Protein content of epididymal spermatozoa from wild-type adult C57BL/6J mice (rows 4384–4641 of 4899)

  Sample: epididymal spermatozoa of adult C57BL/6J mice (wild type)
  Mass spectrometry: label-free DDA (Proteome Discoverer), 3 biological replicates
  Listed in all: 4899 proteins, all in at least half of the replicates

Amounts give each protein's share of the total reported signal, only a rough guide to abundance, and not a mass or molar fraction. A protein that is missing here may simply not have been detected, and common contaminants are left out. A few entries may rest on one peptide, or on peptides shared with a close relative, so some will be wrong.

4384. Bclaf1 Bcl-2-associated transcription factor 1: 0.77 ppm
4385. Fndc3a Fibronectin type III domain containing 3A: 0.77 ppm
4386. Rab17 Ras-related protein Rab-17: 0.77 ppm
4387. Ighv1-42 Immunoglobulin heavy variable V1-42: 0.77 ppm
4388. Dph5 Diphthine methyl ester synthase: 0.77 ppm
4389. Dhfr Dihydrofolate reductase: 0.77 ppm
4390. Lypd5 Ly6/PLAUR domain-containing protein 5: 0.77 ppm
4391. Dars2 Aspartate--tRNA ligase, mitochondrial: 0.76 ppm
4392. Trank1 TPR and ankyrin repeat-containing protein 1: 0.76 ppm
4393. Rrm2b Ribonucleotide reductase M2 B (TP53 inducible): 0.76 ppm
4394. Lama1 Laminin subunit alpha-1: 0.76 ppm
4395. Uck1 uridine/cytidine kinase: 0.76 ppm
4396. Piwil1 Piwi-like protein 1: 0.75 ppm
4397. Epb41l3 Band 4.1-like protein 3: 0.75 ppm
4398. P2rx4 P2X purinoceptor: 0.75 ppm
4399. H2al1e Histone H2A: 0.75 ppm
4400. Akt1s1 Proline-rich AKT1 substrate 1: 0.75 ppm
4401. Q8C5S3 Uncharacterized protein C3orf22 homolog: 0.75 ppm
4402. Gar1 H/ACA ribonucleoprotein complex subunit: 0.75 ppm
4403. Dhtkd1 2-oxoadipate dehydrogenase complex component E1: 0.74 ppm
4404. Prx Periaxin: 0.74 ppm
4405. Recql ATP-dependent DNA helicase: 0.74 ppm
4406. Inpp5k Inositol polyphosphate 5-phosphatase K: 0.74 ppm
4407. Macroh2a2 Core histone macro-H2A.2: 0.74 ppm
4408. Tmco1 Calcium load-activated calcium channel: 0.74 ppm
4409. Hdgfl2 Hepatoma-derived growth factor-related protein 2: 0.74 ppm
4410. Dap3 Small ribosomal subunit protein mS29: 0.73 ppm
4411. Ugt1a6 UDP-glucuronosyltransferase 1A6: 0.73 ppm
4412. Ctso Cathepsin O: 0.73 ppm
4413. Gm11992 Uncharacterized protein C7orf57 homolog: 0.73 ppm
4414. Trim14 Tripartite motif-containing protein 14: 0.73 ppm
4415. Commd1 COMM domain-containing protein 1: 0.73 ppm
4416. Arhgap17 Rho GTPase activating protein 17: 0.73 ppm
4417. Rock1 Rho-associated protein kinase 1: 0.73 ppm
4418. Plscr3 Phospholipid scramblase 3: 0.73 ppm
4419. Myd88 Myeloid differentiation primary response protein MyD88: 0.72 ppm
4420. Gfm1 Elongation factor G, mitochondrial: 0.72 ppm
4421. Dmac2 Distal membrane arm assembly complex 2: 0.72 ppm
4422. Gxylt1 Glucoside xylosyltransferase 1: 0.72 ppm
4423. Gmfg Glia maturation factor: 0.72 ppm
4424. Cenpv Centromere protein V: 0.72 ppm
4425. Dtd2 D-aminoacyl-tRNA deacylase 2: 0.72 ppm
4426. Fhip2a FHF complex subunit HOOK interacting protein 2A: 0.71 ppm
4427. Golim4 Golgi integral membrane protein 4: 0.71 ppm
4428. Lrrc69 Leucine-rich repeat-containing protein 69: 0.71 ppm
4429. Fuom L-fucose mutarotase: 0.71 ppm
4430. Drap1 DR1 associated protein 1: 0.71 ppm
4431. Igkv5-39 Immunoglobulin kappa variable 5-39: 0.71 ppm
4432. Adamts10 A disintegrin and metalloproteinase with thrombospondin motifs 10: 0.71 ppm
4433. Exoc4 Exocyst complex component 4: 0.71 ppm
4434. Padi2 Protein-arginine deiminase type-2: 0.71 ppm
4435. Gls glutaminase: 0.71 ppm
4436. Tmem263 Transmembrane protein 263: 0.71 ppm
4437. Mdk Midkine: 0.71 ppm
4438. Sptlc3 Serine palmitoyltransferase 3: 0.7 ppm
4439. Sfxn2 Sideroflexin-2: 0.7 ppm
4440. Nubp2 Cytosolic Fe-S cluster assembly factor NUBP2: 0.7 ppm
4441. Rnase1 pancreatic ribonuclease: 0.7 ppm
4442. Uqcc3 Ubiquinol-cytochrome-c reductase complex assembly factor 3: 0.7 ppm
4443. Vac14 Protein VAC14 homolog: 0.7 ppm
4444. Ctnnbl1 Beta-catenin-like protein 1: 0.7 ppm
4445. Rars2 Probable arginine--tRNA ligase, mitochondrial: 0.7 ppm
4446. Scrib Protein scribble homolog: 0.7 ppm
4447. Txndc9 Thioredoxin domain-containing protein 9: 0.7 ppm
4448. Ilf2 Interleukin enhancer-binding factor 2: 0.7 ppm
4449. Pea15 Astrocytic phosphoprotein PEA-15: 0.69 ppm
4450. Scamp5 Secretory carrier-associated membrane protein 5: 0.69 ppm
4451. Srgap2 SLIT-ROBO Rho GTPase-activating protein 2: 0.69 ppm
4452. Srbd1 S1 RNA binding domain 1: 0.69 ppm
4453. Mcoln3 Mucolipin-3: 0.69 ppm
4454. Ptpn9 Tyrosine-protein phosphatase non-receptor type 9: 0.69 ppm
4455. Anks1 Ankyrin repeat and SAM domain containing 1: 0.69 ppm
4456. Ppfia1 Ppfia1 protein: 0.69 ppm
4457. Erich2 Glutamate rich 2: 0.69 ppm
4458. Ncbp2as2 Ncbp2 antisense 2 (head to head): 0.69 ppm
4459. Adck1 AarF domain-containing protein kinase 1: 0.68 ppm
4460. Parp4 Protein mono-ADP-ribosyltransferase PARP4: 0.68 ppm
4461. Pltp Phospholipid transfer protein: 0.68 ppm
4462. Itgav Integrin alpha V: 0.68 ppm
4463. Q80ZQ3 Uncharacterized protein C8orf74 homolog: 0.68 ppm
4464. Mcu Calcium uniporter protein, mitochondrial: 0.68 ppm
4465. Egfr Epidermal growth factor receptor: 0.67 ppm
4466. Pyroxd2 Pyridine nucleotide-disulphide oxidoreductase domain 2: 0.67 ppm
4467. Dhrs13 Dehydrogenase/reductase SDR family member 13: 0.67 ppm
4468. Ubp1 Upstream-binding protein 1: 0.67 ppm
4469. Ankrd49 Ankyrin repeat domain-containing protein 49: 0.67 ppm
4470. Cd14 Monocyte differentiation antigen CD14: 0.67 ppm
4471. Syk Tyrosine-protein kinase: 0.67 ppm
4472. Vamp7 Vesicle-associated membrane protein 7: 0.67 ppm
4473. Snx15 Sorting nexin 15: 0.66 ppm
4474. Pxylp1 2-phosphoxylose phosphatase 1: 0.66 ppm
4475. Pals1 Protein PALS1: 0.66 ppm
4476. Ccdc87 Coiled-coil domain-containing protein 87: 0.66 ppm
4477. Itga6 Integrin alpha-6: 0.66 ppm
4478. Spint2 Kunitz-type protease inhibitor 2: 0.66 ppm
4479. Apoa2 Apolipoprotein A-II: 0.66 ppm
4480. Pla2g2c Phospholipase A2, group IIC: 0.65 ppm
4481. Smpd3 Sphingomyelin phosphodiesterase 3: 0.65 ppm
4482. Enpp2 Autotaxin: 0.65 ppm
4483. Blnk B-cell linker protein: 0.65 ppm
4484. Rnf5 E3 ubiquitin-protein ligase RNF5: 0.65 ppm
4485. Atm Serine-protein kinase ATM: 0.65 ppm
4486. Nat2 Arylamine N-acetyltransferase 2: 0.65 ppm
4487. Uqcc5 Ubiquinol-cytochrome c reductase complex assembly factor 5: 0.65 ppm
4488. Elp1 Elongator complex protein 1: 0.65 ppm
4489. Exosc9 Exosome complex component RRP45: 0.64 ppm
4490. Stk38 Serine/threonine kinase 38: 0.64 ppm
4491. Otub2 Ubiquitin thioesterase OTUB2: 0.64 ppm
4492. Cyb561d1 Probable transmembrane reductase CYB561D1: 0.64 ppm
4493. Pi16 Peptidase inhibitor 16: 0.64 ppm
4494. Nagpa N-acetylglucosamine-1-phosphodiester alpha-N-acetylglucosaminidase: 0.64 ppm
4495. Ndrg1 Protein NDRG1: 0.64 ppm
4496. Mrps31 Small ribosomal subunit protein mS31: 0.64 ppm
4497. Epb41l5 Band 4.1-like protein 5: 0.64 ppm
4498. Washc3 WASH complex subunit 3: 0.63 ppm
4499. Cdip1 Cell death-inducing p53-target protein 1: 0.63 ppm
4500. Pex3 Peroxisomal biogenesis factor 3: 0.63 ppm
4501. Mrpl21 Large ribosomal subunit protein bL21m: 0.63 ppm
4502. Sulf2 Extracellular sulfatase Sulf-2: 0.63 ppm
4503. Ptbp2 Polypyrimidine tract-binding protein 2: 0.63 ppm
4504. Nemf Ribosome quality control complex subunit NEMF: 0.63 ppm
4505. Cyp2d26 Cytochrome P450: 0.63 ppm
4506. Col14a1 Collagen alpha-1(XIV) chain: 0.63 ppm
4507. Mocs1 Molybdenum cofactor biosynthesis protein 1: 0.63 ppm
4508. Plpp6 Polyisoprenoid diphosphate/phosphate phosphohydrolase PLPP6: 0.62 ppm
4509. Slc35a2 Solute carrier family 35 (UDP-galactose transporter), member A2: 0.62 ppm
4510. Stam Signal transducing adapter molecule 1: 0.62 ppm
4511. Spata31h1 RIKEN cDNA 4932415D10 gene: 0.62 ppm
4512. Mob3a MOB kinase activator 3A: 0.62 ppm
4513. Ccdc51 Mitochondrial potassium channel: 0.62 ppm
4514. Gm28269 Predicted gene 28269: 0.62 ppm
4515. Degs1 Sphingolipid delta(4)-desaturase DES1: 0.62 ppm
4516. Ddhd1 Phospholipase DDHD1: 0.62 ppm
4517. Tfpi Tissue factor pathway inhibitor: 0.61 ppm
4518. Atp6v0a4 V-type proton ATPase 116 kDa subunit a 4: 0.61 ppm
4519. Sirpb1a Signal-regulatory protein beta 1A: 0.61 ppm
4520. Stat5b Signal transducer and activator of transcription 5B: 0.61 ppm
4521. Adam29 A disintegrin and metallopeptidase domain 29: 0.61 ppm
4522. Nxpe4 NXPE family member 4: 0.61 ppm
4523. Mrpl14 Large ribosomal subunit protein uL14m: 0.61 ppm
4524. Kpna4 Karyopherin subunit alpha 4: 0.6 ppm
4525. Nup153 Nuclear pore complex protein Nup153: 0.6 ppm
4526. Gpat4 Glycerol-3-phosphate acyltransferase 4: 0.6 ppm
4527. Afg1l AFG1 like ATPase: 0.6 ppm
4528. Gm12258 Predicted gene 12258: 0.6 ppm
4529. Wwox WW domain-containing oxidoreductase: 0.6 ppm
4530. Arg1 Arginase-1: 0.6 ppm
4531. Gatb Glutamyl-tRNA(Gln) amidotransferase subunit B, mitochondrial: 0.6 ppm
4532. Supt5h Transcription elongation factor SPT5: 0.6 ppm
4533. Strn Striatin: 0.59 ppm
4534. Mrpl41 Large ribosomal subunit protein mL41: 0.59 ppm
4535. Heatr5b HEAT repeat-containing protein 5B: 0.59 ppm
4536. Prss47 Serine protease 47: 0.59 ppm
4537. Pmvk Phosphomevalonate kinase: 0.59 ppm
4538. Gjb1 Gap junction beta-1 protein: 0.59 ppm
4539. Ufsp1 UFM1-specific peptidase 1: 0.59 ppm
4540. Entpd1 Ectonucleoside triphosphate diphosphohydrolase 1: 0.59 ppm
4541. Gdpgp1 GDP-D-glucose phosphorylase 1: 0.58 ppm
4542. AU040320 Expressed sequence AU040320: 0.58 ppm
4543. Rbsn Rabenosyn-5: 0.58 ppm
4544. Mrpl51 Large ribosomal subunit protein mL51: 0.58 ppm
4545. Akt1 non-specific serine/threonine protein kinase: 0.58 ppm
4546. Dnajc2 DnaJ homolog subfamily C member 2: 0.58 ppm
4547. Sap18b Histone deacetylase complex subunit SAP18: 0.58 ppm
4548. Rasa1 RAS p21 protein activator 1: 0.58 ppm
4549. Eef1akmt1 EEF1A lysine methyltransferase 1: 0.57 ppm
4550. Dnajc16 DnaJ homolog subfamily C member 16: 0.57 ppm
4551. Mrpl39 Large ribosomal subunit protein mL39: 0.57 ppm
4552. Sod3 Extracellular superoxide dismutase [Cu-Zn]: 0.57 ppm
4553. Sdhaf2 Succinate dehydrogenase assembly factor 2, mitochondrial: 0.57 ppm
4554. Asdurf Asnsd1 upstream reading frame: 0.57 ppm
4555. Arl6 ADP-ribosylation factor-like protein 6: 0.57 ppm
4556. Fundc2 FUN14 domain-containing protein 2: 0.57 ppm
4557. Ints5 Integrator complex subunit 5: 0.57 ppm
4558. Nrk Nik-related protein kinase: 0.57 ppm
4559. Moxd2 DBH-like monooxygenase protein 2: 0.57 ppm
4560. Cyp2j6 Cytochrome P450 2J6: 0.57 ppm
4561. Arhgap27 Rho GTPase-activating protein 27: 0.57 ppm
4562. Gpr107 Protein GPR107: 0.56 ppm
4563. Akap10 A-kinase anchor protein 10, mitochondrial: 0.56 ppm
4564. Atp9a Phospholipid-transporting ATPase: 0.56 ppm
4565. Gata3 Trans-acting T-cell-specific transcription factor GATA-3: 0.56 ppm
4566. Rbks Ribokinase: 0.56 ppm
4567. Dnajc25 DnaJ heat shock protein family (Hsp40) member C25: 0.56 ppm
4568. Rab29 Ras-related protein Rab: 0.56 ppm
4569. Anapc4 Anaphase-promoting complex subunit 4: 0.56 ppm
4570. Itch E3 ubiquitin-protein ligase Itchy: 0.55 ppm
4571. Nup107 Nuclear pore complex protein Nup107: 0.55 ppm
4572. Myl4 Myosin, light polypeptide 4: 0.55 ppm
4573. Usp39 Ubiquitin carboxyl-terminal hydrolase 39: 0.55 ppm
4574. Iqcf1 IQ domain-containing protein F1: 0.55 ppm
4575. Noxred1 NADP-dependent oxidoreductase domain-containing protein 1: 0.55 ppm
4576. Parg Poly (ADP-ribose) glycohydrolase: 0.54 ppm
4577. Gcat 2-amino-3-ketobutyrate coenzyme A ligase, mitochondrial: 0.54 ppm
4578. Trappc8 Trafficking protein particle complex 8: 0.54 ppm
4579. Map7 Microtubule-associated protein 7: 0.54 ppm
4580. Ramp3 Receptor activity-modifying protein 3: 0.54 ppm
4581. Seh1l Nucleoporin SEH1: 0.54 ppm
4582. P04940 Ig kappa chain V-VI region NQ2-17.4.1: 0.53 ppm
4583. Mfi Protein MFI: 0.53 ppm
4584. Ttc39a Tetratricopeptide repeat protein 39A: 0.53 ppm
4585. U2surp U2 snRNP-associated SURP motif-containing protein: 0.53 ppm
4586. Cep97 Centrosomal protein of 97 kDa: 0.53 ppm
4587. Tomm20l TOMM20-like protein 1: 0.53 ppm
4588. Iqcf5 IQ domain-containing protein F5: 0.53 ppm
4589. Ptprj protein-tyrosine-phosphatase: 0.53 ppm
4590. Smtn Smoothelin: 0.53 ppm
4591. Hvcn1 Hydrogen voltage-gated channel 1: 0.52 ppm
4592. Gpr108 Protein GPR108: 0.52 ppm
4593. Lyn Tyrosine-protein kinase Lyn: 0.52 ppm
4594. Pnpla7 Patatin-like phospholipase domain-containing protein 7: 0.52 ppm
4595. Ncoa5 Nuclear receptor coactivator 5: 0.52 ppm
4596. Mrpl16 Large ribosomal subunit protein uL16m: 0.52 ppm
4597. Tap2 Antigen peptide transporter 2: 0.52 ppm
4598. Itpripl1 Inositol 1,4,5-triphosphate receptor interacting protein-like 1: 0.52 ppm
4599. Ttc17 Tetratricopeptide repeat protein 17: 0.52 ppm
4600. Myo1e Unconventional myosin-Ie: 0.52 ppm
4601. Tmem260 Transmembrane protein 260: 0.52 ppm
4602. Espn Espin: 0.52 ppm
4603. Plau Urokinase-type plasminogen activator: 0.52 ppm
4604. Tmem59 Transmembrane protein 59: 0.52 ppm
4605. Lrg1 Leucine-rich HEV glycoprotein: 0.52 ppm
4606. Kti12 Protein KTI12 homolog: 0.52 ppm
4607. Fam98b Protein FAM98B: 0.51 ppm
4608. Nhp2 H/ACA ribonucleoprotein complex subunit 2: 0.51 ppm
4609. Gbp6 Guanylate-binding protein 6: 0.51 ppm
4610. Lrrc8a Volume-regulated anion channel subunit LRRC8A: 0.51 ppm
4611. Nup85 Nuclear pore complex protein Nup85: 0.51 ppm
4612. Dda1 DET1- and DDB1-associated protein 1: 0.51 ppm
4613. Asb8 Ankyrin repeat and SOCS box protein 8: 0.51 ppm
4614. Ctnna3 Catenin alpha-3: 0.51 ppm
4615. Ppp1r13l RelA-associated inhibitor: 0.51 ppm
4616. Pf4 Platelet factor 4: 0.51 ppm
4617. Sun5 SUN domain-containing protein 5: 0.51 ppm
4618. Hacl1 2-hydroxyacyl-CoA lyase 1: 0.51 ppm
4619. Itih1 Inter-alpha-trypsin inhibitor heavy chain H1: 0.51 ppm
4620. Erh Enhancer of rudimentary homolog: 0.5 ppm
4621. Hmgb3 High mobility group box 3: 0.5 ppm
4622. Gk5 Glycerol kinase 5: 0.5 ppm
4623. Scly Selenocysteine lyase: 0.5 ppm
4624. Fitm2 Acyl-coenzyme A diphosphatase FITM2: 0.5 ppm
4625. Pigu Phosphatidylinositol glycan anchor biosynthesis, class U: 0.5 ppm
4626. Slc9a6 Sodium/hydrogen exchanger 6: 0.5 ppm
4627. Mfn1 Mitofusin 1: 0.5 ppm
4628. Pkn2 protein kinase C: 0.5 ppm
4629. Gopc Golgi-associated PDZ and coiled-coil motif-containing protein: 0.49 ppm
4630. Map2k5 Dual specificity mitogen-activated protein kinase kinase 5: 0.49 ppm
4631. Smim24 Small integral membrane protein 24: 0.49 ppm
4632. Uros uroporphyrinogen-III synthase: 0.49 ppm
4633. Pomgnt2 Protein O-linked-mannose beta-1,4-N-acetylglucosaminyltransferase 2: 0.49 ppm
4634. 1700010I14Rik GI:13385330: 0.49 ppm
4635. Ankmy2 Ankyrin repeat and MYND domain-containing protein 2: 0.48 ppm
4636. Iqck IQ motif containing K: 0.48 ppm
4637. Baz1b Tyrosine-protein kinase BAZ1B: 0.48 ppm
4638. Pqbp1 Polyglutamine-binding protein 1: 0.48 ppm
4639. Tfrc Transferrin receptor protein 1: 0.48 ppm
4640. Sardh Sarcosine dehydrogenase, mitochondrial: 0.48 ppm
4641. Bscl2 Seipin: 0.48 ppm